**MAN1B1 alpha-1,2-Mannosidase in Gallus gallus [A0A1D5PBZ7]**

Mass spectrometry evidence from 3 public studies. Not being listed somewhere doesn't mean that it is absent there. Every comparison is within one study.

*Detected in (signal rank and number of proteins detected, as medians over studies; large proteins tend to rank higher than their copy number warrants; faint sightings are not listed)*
* liver: #2100 of 5300 (1 study)
* bursa of Fabricius (Gallus gallus with Reticuloendotheliosis virus): #2400 of 5600 (1 study)

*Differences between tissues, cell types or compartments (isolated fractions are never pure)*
* Gallus gallus embryo cells | migrasomes (collagen) vs cell body | 3.7× higher (n=3)